THO complex subunit 7 homolog (THOC7) in Gallus gallus

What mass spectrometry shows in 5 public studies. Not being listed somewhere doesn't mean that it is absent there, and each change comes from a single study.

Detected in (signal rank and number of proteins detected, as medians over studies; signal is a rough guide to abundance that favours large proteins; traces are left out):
DT40 cells: no. 1700 of 6100 (1 study)
chondrogenic micromass culture: no. 1800 of 5900 (1 study)
liver: no. 3200 of 5300 (1 study)

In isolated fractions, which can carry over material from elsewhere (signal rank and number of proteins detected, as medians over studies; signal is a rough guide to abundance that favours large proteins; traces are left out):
DT40 cells, chromatin: no. 160 of 4200 (1 study)

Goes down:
chondrogenic micromass cultures from chicken embryonic limb bud chondroprogenitor cells | day 15 vs day 1 of chondrogenic culture | 3.2-fold (n=3)
chondrogenic micromass cultures from chicken embryonic limb bud chondroprogenitor cells | day 6 vs day 1 of chondrogenic culture | 4.9-fold (n=3)

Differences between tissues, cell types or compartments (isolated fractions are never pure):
Gallus gallus embryo cells | migrasomes (collagen) vs cell body | 2.1-fold lower (n=3)
Gallus gallus embryo cells | migrasomes (trypsin) vs cell body | 2.2-fold lower (n=2)